Title: Oryza sativa Granule-bound starch synthase 1, chloroplastic/amyloplastic (WAXY) [Q0DEV5]

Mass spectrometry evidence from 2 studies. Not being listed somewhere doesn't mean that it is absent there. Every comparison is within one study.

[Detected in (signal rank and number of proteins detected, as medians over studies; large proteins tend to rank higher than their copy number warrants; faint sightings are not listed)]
anther: rank 170 of 1700 (1 study)
seed: rank 680 of 6000 (1 study)

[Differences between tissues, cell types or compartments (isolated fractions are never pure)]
Oryza sativa | seed vs leaf | 88x higher (n=3)